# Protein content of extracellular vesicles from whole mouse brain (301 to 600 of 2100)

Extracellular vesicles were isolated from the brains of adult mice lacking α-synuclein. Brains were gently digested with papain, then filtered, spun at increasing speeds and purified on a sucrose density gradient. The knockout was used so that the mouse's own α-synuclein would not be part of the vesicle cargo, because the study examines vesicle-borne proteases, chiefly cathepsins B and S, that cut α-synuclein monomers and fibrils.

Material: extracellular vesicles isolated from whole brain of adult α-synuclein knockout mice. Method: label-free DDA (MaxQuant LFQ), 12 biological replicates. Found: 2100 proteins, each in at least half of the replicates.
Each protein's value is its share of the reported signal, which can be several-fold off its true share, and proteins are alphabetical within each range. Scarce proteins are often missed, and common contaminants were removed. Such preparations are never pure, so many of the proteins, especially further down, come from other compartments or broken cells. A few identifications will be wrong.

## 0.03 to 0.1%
• Acat1 [Q8QZT1]: usual location: mitochondrion
• Acly [Q91V92]: usual location: cytoplasm and cytosol
• Acot7 [Q91V12]: usual location: cytoplasm and cytosol
• Acta1/Actc1/Actg2/… [P68134]: usual location: cytoplasm and cytoskeleton
• Ahcy [P50247]: usual location: cytoplasm and melanosome
• Akr1b1 [P45376]: usual location: cytoplasm
• Aldh1l1 [Q8R0Y6]: usual location: cytoplasm and cytosol
• Amph [Q7TQF7]: usual location: cytoplasmic vesicle and secretory vesicle
• Arpc1a [Q9R0Q6]: usual location: cytoplasm and cytoskeleton
• Arpc2 [Q9CVB6]: usual location: cytoplasm and cytoskeleton
• Atp1b3 [P97370]: usual location: apical cell membrane and basolateral cell membrane
• Atp2a2 [O55143]: usual location: endoplasmic reticulum and sarcoplasmic reticulum membrane
• Atp5f1a [Q03265]: usual location: mitochondrion and cell membrane
• Atp5f1b [P56480]: usual location: mitochondrion
• Atp6v1c1 [Q9Z1G3]: usual location: cytoplasmic vesicle and secretory vesicle
• Atp6v1h [Q8BVE3]: usual location: cytoplasmic vesicle and clathrin-coated vesicle membrane
• Bin1 [O08539]: usual location: nucleus and cytoplasm
• Cacna2d3 [Q9Z1L5]: usual location: membrane
• Cadm4 [Q8R464]: usual location: membrane
• Calb1 [P12658]
• Calb2 [Q08331]: usual location: synapse and cell projection
• Calu [O35887]: usual location: endoplasmic reticulum and Golgi
• Camk2b [P28652]: usual location: cytoplasm and cytoskeleton
• Cap1 [P40124]: usual location: cell membrane
• Cap2 [Q9CYT6]: usual location: cell membrane
• Cbr1 [P48758]: usual location: cytoplasm
• Cct2 [P80314]: usual location: cytoplasm
• Cct4 [P80315]: usual location: cytoplasm and melanosome
• Cct6a [P80317]: usual location: cytoplasm
• Cct7 [P80313]: usual location: cytoplasm
• Cd200 [O54901]: usual location: cell membrane
• Cdc42 [P60766]: usual location: cell membrane and midbody
• Cdh13 [Q9WTR5]: usual location: cell membrane and cytoplasm
• Ckap4 [Q8BMK4]: usual location: endoplasmic reticulum and cell membrane
• Clu [Q06890]: usual location: secreted and nucleus
• Coro1a [O89053]: usual location: cytoplasm and cytoskeleton
• Cox4i1 [P19783]: usual location: mitochondrion
• Cpne5 [Q8JZW4]: usual location: perikaryon and cell projection
• Cpne6 [Q9Z140]: usual location: cytoplasm and cell membrane
• Ctnna2 [Q61301]: usual location: cell membrane and cytoplasm
• Dlg1 [Q811D0]: usual location: cell membrane and basolateral cell membrane
• Dlg4 [Q62108]: usual location: cell membrane and postsynaptic density
• Dnajb11 [Q99KV1]: usual location: endoplasmic reticulum
• Dsp [E9Q557]: usual location: cell junction and desmosome
• Dstn [Q9R0P5]
• Dynll2 [Q9D0M5]: usual location: cytoplasm and cytoskeleton
• Efhd2 [Q9D8Y0]: usual location: membrane raft
• Eif4a2 [P10630]
• Epb41l1 [Q9Z2H5]: usual location: cytoplasm and cytoskeleton
• Epb41l2 [O70318]: usual location: cytoplasm and cytoskeleton
• Erp29 [P57759]: usual location: endoplasmic reticulum and melanosome
• Erp44 [Q9D1Q6]: usual location: endoplasmic reticulum
• Fabp3 [P11404]: usual location: cytoplasm
• Fbxo2 [Q80UW2]: usual location: cytoplasm and microsome membrane
• Fkbp1a [P26883]: usual location: cytoplasm and cytosol
• Frrs1l [B1AXV0]: usual location: cell membrane and synapse
• Gabra1 [P62812]: usual location: postsynaptic cell membrane and cell membrane
• Gabrb2 [P63137]: usual location: postsynaptic cell membrane and cell membrane
• Gja1 [P23242]: usual location: cell membrane and cell junction
• Glo1 [Q9CPU0]
• Gna11 [P21278]: usual location: cell membrane and cytoplasm
• Gna13 [P27601]: usual location: membrane and melanosome
• Gng2 [P63213]: usual location: cell membrane
• Gria1 [Q7TNB5]
• Grin1 [P35438]: usual location: cell membrane and postsynaptic cell membrane
• Grm2 [Q14BI2]: usual location: cell membrane and synapse
• Grm5 [Q3UVX5]: usual location: cell membrane
• Gstm5 [P48774]: usual location: cytoplasm
• Hk1 [P17710]: usual location: mitochondrion and cytoplasm
• Hpcal4 [Q8BGZ1]
• Hspa12a [Q8K0U4]: usual location: cytoplasm and nucleus
• Hspa4l [P48722]: usual location: cytoplasm and nucleus
• Hspd1 [P63038]: usual location: mitochondrion
• Hsph1 [Q61699]: usual location: cytoplasm and nucleus
• Icam5 [Q60625]: usual location: membrane
• Idh3a [Q9D6R2]: usual location: mitochondrion
• Igf2r [Q07113]: usual location: Golgi and endosome membrane
• Impa1 [O55023]: usual location: cytoplasm
• Kcna2 [P63141]: usual location: cell membrane and membrane
• Kcnab2 [P62482]: usual location: cytoplasm and membrane
• Lin7a [Q8JZS0]: usual location: cell membrane and basolateral cell membrane
• Lman1 [Q9D0F3]: usual location: endoplasmic reticulum and Golgi
• Lnpep [Q8C129]: usual location: cell membrane and endomembrane system
• Lrpap1 [P55302]: usual location: rough endoplasmic reticulum lumen and endoplasmic reticulum
• Map1b [P14873]: usual location: cytoplasm and cytoskeleton
• Mlec [Q6ZQI3]: usual location: endoplasmic reticulum
• Mog [Q61885]: usual location: membrane
• Ncald [Q91X97]
• Nckap1 [P28660]: usual location: cell membrane and cell projection
• Ndrg1 [Q62433]: usual location: cytoplasm and cytosol
• Nomo1 [Q6GQT9]: usual location: endoplasmic reticulum
• Nptx1 [Q62443]: usual location: secreted and cytoplasmic vesicle
• Nptxr [Q99J85]: usual location: membrane
• Pafah1b1 [P63005]: usual location: cytoplasm and cytoskeleton
• Palm [Q9Z0P4]: usual location: cell membrane and cell projection
• Pals2 [Q9JLB0]: usual location: membrane
• Park7 [Q99LX0]: usual location: cell membrane and cytoplasm
• Pcdh1 [Q8CFX3]
• Pcyox1l [Q8C7K6]: usual location: secreted
• Pdxk [Q8K183]: usual location: cytoplasm and cytosol
• Pfkl [P12382]: usual location: cytoplasm
• Pfn1 [P62962]: usual location: cytoplasm and cytoskeleton
• Pfn2 [Q9JJV2]: usual location: cytoplasm and cytoskeleton
• Phf24 [Q80TL4]
• Phgdh [Q61753]
• Plxna4 [Q80UG2]: usual location: cell membrane
• Ppp1cb [P62141]: usual location: cytoplasm and nucleus
• Ppp2ca [P63330]: usual location: cytoplasm and nucleus
• Prdx4 [O08807]: usual location: cytoplasm and endoplasmic reticulum
• Prkacb [P68181]: usual location: cytoplasm and cell membrane
• Prkar2a [P12367]: usual location: cytoplasm and cell membrane
• Prxl2a [Q9CYH2]: usual location: cytoplasm and secreted
• Psap [Q61207]: usual location: secreted and lysosome
• Psat1 [Q99K85]
• Ptprs [B0V2N1]: usual location: cell membrane and cell projection
• Pygm [Q9WUB3]
• Qdpr [Q8BVI4]
• Rab14 [Q91V41]: usual location: recycling endosome and early endosome membrane
• Rab5c [P35278]: usual location: cell membrane and early endosome membrane
• Rab7a [P51150]: usual location: cytoplasmic vesicle and phagosome membrane
• Ran/Rasl2-9 [P62827]: usual location: nucleus and cytoplasm
• Rap2a [Q80ZJ1]: usual location: midbody and cell projection
• Rgs7 [O54829]: usual location: cytoplasm and cytosol
• Rhoa [Q9QUI0]: usual location: cell membrane and cytoplasm
• Rtn1 [Q8K0T0]: usual location: endoplasmic reticulum and Golgi
• Rtn4 [Q99P72]: usual location: endoplasmic reticulum and cell membrane
• Scn1b [P97952]: usual location: cell membrane and perikaryon
• Scn2a [B1AWN6]: usual location: cell membrane
• Scn2b [Q56A07]: usual location: cell membrane and cell projection
• Scrn1 [Q9CZC8]: usual location: cytoplasm
• Septin3 [Q9Z1S5]: usual location: cytoplasm and cytoskeleton
• Septin8 [Q8CHH9]: usual location: cytoplasm and cytoskeleton
• Sez6l2 [Q4V9Z5]: usual location: cell membrane and endoplasmic reticulum
• Sfxn3 [Q91V61]: usual location: mitochondrion
• Skp1 [Q9WTX5]
• Slc2a3 [P32037]: usual location: cell membrane and perikaryon
• Slc4a10 [Q5DTL9]: usual location: basolateral cell membrane and apical cell membrane
• Slc6a17 [Q8BJI1]: usual location: cytoplasmic vesicle and secretory vesicle
• Slc8a1 [P70414]: usual location: cell membrane
• Snap91 [Q61548]: usual location: cell membrane and membrane
• Sorcs2 [Q9EPR5]: usual location: cell membrane and cell projection
• Sorl1 [O88307]: usual location: Golgi and endosome membrane
• Stip1 [Q60864]: usual location: cytoplasm and nucleus
• Sucla2 [Q9Z2I9]: usual location: mitochondrion
• Syt2 [P46097]: usual location: cytoplasmic vesicle and secretory vesicle
• Taldo1 [Q93092]: usual location: nucleus and cytoplasm
• Tmx3 [Q8BXZ1]: usual location: endoplasmic reticulum
• Tmx4 [Q8C0L0]: usual location: nucleus and endoplasmic reticulum
• Tppp [Q7TQD2]: usual location: Golgi and cytoplasm
• Ube2n [P61089]: usual location: nucleus and cytoplasm
• Uqcrc1 [Q9CZ13]: usual location: mitochondrion
• Uqcrc2 [Q9DB77]: usual location: mitochondrion
• Usp5 [P56399]: usual location: cytoplasm and stress granule
• Vdac3 [Q60931]: usual location: mitochondrion and membrane

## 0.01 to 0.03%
• Aars1 [Q8BGQ7]: usual location: cytoplasm and nucleus
• Actr1a [P61164]: usual location: cytoplasm and cytoskeleton
• Actr2 [P61161]: usual location: cytoplasm and cytoskeleton
• Actr3 [Q99JY9]: usual location: cytoplasm and cytoskeleton
• Adam23 [Q9R1V7]: usual location: cell membrane and secreted
• Adgrl1 [Q80TR1]: usual location: cell membrane and cell projection
• Adgrl3 [D3Z5M6]
• Ak1 [Q9R0Y5]: usual location: cytoplasm
• Akr1a1 [Q9JII6]: usual location: cytoplasm and cytosol
• Aldh5a1 [Q8BWF0]: usual location: mitochondrion
• Ank2 [Q8C8R3]: usual location: cytoplasm and cytoskeleton
• Anxa11 [P97384]: usual location: cytoplasm and melanosome
• Ap1b1 [O35643]: usual location: cytoplasmic vesicle and clathrin-coated vesicle membrane
• Ap2s1 [P62743]: usual location: cell membrane and membrane
• Ap3d1 [O54774]: usual location: cytoplasm and Golgi
• Aqp4 [P55088]: usual location: cell membrane and basolateral cell membrane
• Arpc4 [P59999]: usual location: cytoplasm and cytoskeleton
• Asrgl1 [Q8C0M9]: usual location: cytoplasm
• Atp6ap1 [Q9R1Q9]: usual location: endoplasmic reticulum and cytoplasmic vesicle
• Atp6ap2 [Q9CYN9]: usual location: endoplasmic reticulum and lysosome
• Cadm1 [Q8R5M8]: usual location: cell membrane and synaptic cell membrane
• Capza2 [P47754]
• Capzb [P47757]: usual location: cytoplasm and cytoskeleton
• Cct5 [P80316]: usual location: cytoplasm and cytoskeleton
• Cd81 [P35762]: usual location: cell membrane and basolateral cell membrane
• Cmpk1 [Q9DBP5]: usual location: nucleus and cytoplasm
• Cnpy2 [Q9QXT0]: usual location: endoplasmic reticulum
• Cntn2 [Q61330]: usual location: cell membrane
• Cotl1 [Q9CQI6]: usual location: cytoplasm and cytoskeleton
• Cpd [O89001]: usual location: cell membrane
• Cplx2 [P84086]: usual location: cytoplasm and cytosol
• Cps1 [Q8C196]: usual location: mitochondrion and nucleus
• Creld1 [Q91XD7]: usual location: membrane
• Cspg5 [Q71M36]: usual location: cell membrane and synaptic cell membrane
• Csrp1 [P97315]: usual location: nucleus
• Cyrib [Q921M7]: usual location: membrane and mitochondrion
• Ddb1 [Q3U1J4]: usual location: cytoplasm and nucleus
• Ddt [O35215]: usual location: cytoplasm
• Dmxl2 [Q8BPN8]: usual location: cytoplasmic vesicle and secretory vesicle
• Dnm3 [Q8BZ98]: usual location: cytoplasm and cytoskeleton
• Dpysl3 [Q62188]: usual location: cytoplasm and cell projection
• Dpysl4 [O35098]: usual location: cytoplasm
• Dpysl5 [Q9EQF6]: usual location: cytoplasm
• Eef1g [Q9D8N0]
• Ehd3 [Q9QXY6]: usual location: recycling endosome membrane and cell membrane
• Epha4 [Q03137]: usual location: cell membrane and cell projection
• Ermp1 [Q3UVK0]: usual location: endoplasmic reticulum
• Ero1a [Q8R180]: usual location: endoplasmic reticulum and Golgi
• Esd [Q9R0P3]: usual location: cytoplasm and cytoplasmic vesicle
• Fabp5 [Q05816]: usual location: cytoplasm and nucleus
• Fam234b [Q8BYI8]: usual location: membrane and Golgi
• Fh [P97807]: usual location: mitochondrion and cytoplasm
• Fkbp2 [P45878]: usual location: endoplasmic reticulum
• Fxyd6 [Q9D164]: usual location: cell membrane
• Gabbr1 [Q9WV18]: usual location: cell membrane and postsynaptic cell membrane
• Gabbr2 [Q80T41]: usual location: cell membrane and postsynaptic cell membrane
• Gabrg2 [P22723]: usual location: postsynaptic cell membrane and cell membrane
• Gde1 [Q9JL56]: usual location: cell membrane and cytoplasmic vesicle membrane
• Gnai3 [Q9DC51]: usual location: cytoplasm and cell membrane
• Gpd1 [P13707]: usual location: cytoplasm
• Gpd1l [Q3ULJ0]: usual location: cytoplasm
• Gpr37l1 [Q99JG2]: usual location: cell membrane and cell projection
• Gprin1 [Q3UNH4]: usual location: cell membrane and cell projection
• Gria3 [F2Z488]
• H4c1 [P62806]: usual location: nucleus and chromosome
• Hepacam [Q640R3]: usual location: cytoplasm and cell membrane
• Hint1 [P70349]: usual location: cytoplasm and nucleus
• Hprt1 [P00493]: usual location: cytoplasm
• Hsd17b4 [P51660]: usual location: peroxisome
• Hspa9 [P38647]: usual location: mitochondrion and nucleus
• Idh3b [Q91VA7]
• Immt [Q8CAQ8]: usual location: mitochondrion
• Itgav [P43406]: usual location: cell membrane and cell junction
• Lamp1 [P11438]: usual location: lysosome and endosome membrane
• Lamp5 [Q9D387]: usual location: cytoplasmic vesicle membrane and cell membrane
• Lancl2 [Q9JJK2]: usual location: nucleus and cytoplasm
• Lap3 [Q9CPY7]: usual location: cytoplasm
• Lta4h [P24527]: usual location: cytoplasm
• Ly6h [Q9WUC3]: usual location: cell membrane
• Mapre3 [Q6PER3]: usual location: cytoplasm and cytoskeleton
• Mesd [Q9ERE7]: usual location: endoplasmic reticulum
• Myh10 [Q61879]: usual location: cell projection and lamellipodium
• Nap1l4 [Q78ZA7]: usual location: nucleus and cytoplasm
• Ncan [P55066]: usual location: secreted
• Ndufa8 [Q9DCJ5]: usual location: mitochondrion
• Nlgn3 [Q8BYM5]: usual location: cell membrane and synapse
• Ntrk2 [P15209]: usual location: cell membrane and endosome membrane
• Omg [Q63912]: usual location: cell membrane
• Opa1 [P58281]: usual location: mitochondrion
• Oxct1 [Q9D0K2]: usual location: mitochondrion
• Oxr1 [Q4KMM3]: usual location: mitochondrion and nucleus
• Pak1 [O88643]: usual location: cytoplasm and cell junction
• Pc [Q05920]: usual location: mitochondrion
• Pcbp1 [P60335]: usual location: nucleus and cytoplasm
• Pdcd6ip [Q9WU78]: usual location: cytoplasm and cytosol
• Pde10a [Q8CA95]: usual location: cytoplasm and cytosol
• Pde1b [Q01065]: usual location: cytoplasm and cytosol
• Pea15 [Q62048]: usual location: cytoplasm
• Pgap1 [Q3UUQ7]: usual location: endoplasmic reticulum
• Pgm2l1 [Q8CAA7]: usual location: cytoplasm and cytosol
• Phb1 [P67778]: usual location: mitochondrion and nucleus
• Phb2 [O35129]: usual location: mitochondrion and cytoplasm
• Pigs [Q6PD26]: usual location: endoplasmic reticulum
• Pld3 [O35405]: usual location: endoplasmic reticulum and lysosome
• Plxna1 [P70206]: usual location: cell membrane
• Pon2 [Q62086]: usual location: membrane
• Ppp1r7 [Q3UM45]: usual location: nucleus
• Ppp2r2a [Q6P1F6]
• Ppp3r1 [Q63810]: usual location: cytoplasm and cytosol
• Prnp [P04925]: usual location: cell membrane and Golgi
• Prrt2 [E9PUL5]: usual location: cell membrane and presynaptic cell membrane
• Psd3 [Q2PFD7]: usual location: cell membrane and cell projection
• Psma6 [Q9QUM9]: usual location: cytoplasm and nucleus
• Psma7/Psma8 [Q9Z2U0]: usual location: cytoplasm and nucleus
• Psmb5 [O55234]: usual location: cytoplasm and nucleus
• Ptprn2 [P80560]: usual location: cytoplasmic vesicle and secretory vesicle membrane
• Rab35 [Q6PHN9]: usual location: cell membrane and membrane
• Rala [P63321]: usual location: cell membrane and cleavage furrow
• Rcn1 [Q05186]: usual location: endoplasmic reticulum
• Rida [P52760]: usual location: cytoplasm and nucleus
• Rtn3 [Q9ES97]: usual location: endoplasmic reticulum and Golgi
• Sars1 [P26638]: usual location: cytoplasm and nucleus
• Sdha [Q8K2B3]: usual location: mitochondrion
• Septin6 [Q9R1T4]: usual location: cytoplasm and cytoskeleton
• Sfxn5 [Q925N0]: usual location: mitochondrion
• Slc12a2 [P55012]: usual location: basolateral cell membrane
• Slc17a6 [Q8BLE7]: usual location: cytoplasmic vesicle and secretory vesicle
• Slc1a4 [O35874]: usual location: membrane and melanosome
• Slc44a1 [Q6X893]: usual location: cell membrane and mitochondrion
• Sod2 [P09671]: usual location: mitochondrion
• Src [P05480]: usual location: cell membrane and mitochondrion
• Srcin1 [Q9QWI6]: usual location: cytoplasm and cytoskeleton
• Sri [Q6P069]: usual location: cytoplasm and sarcoplasmic reticulum membrane
• Stmn1 [P54227]: usual location: cytoplasm and cytoskeleton
• Syt7 [Q9R0N7]: usual location: cell membrane and presynaptic cell membrane
• Tm9sf2 [P58021]: usual location: endosome membrane and Golgi
• Tmed4 [Q8R1V4]: usual location: endoplasmic reticulum
• Tspan7 [Q62283]: usual location: membrane
• Txn [P10639]: usual location: nucleus and cytoplasm
• Txndc5 [Q91W90]: usual location: endoplasmic reticulum
• Ube2v2/Ube2v1 [Q9D2M8]
• Uqcrfs1 [Q9CR68]: usual location: mitochondrion
• Vcl [Q64727]: usual location: cell membrane and cell junction
• Vps35 [Q9EQH3]: usual location: cytoplasm and membrane
• Wfs1 [P56695]: usual location: endoplasmic reticulum and cytoplasmic vesicle
• Yars1 [Q91WQ3]: usual location: cytoplasm and nucleus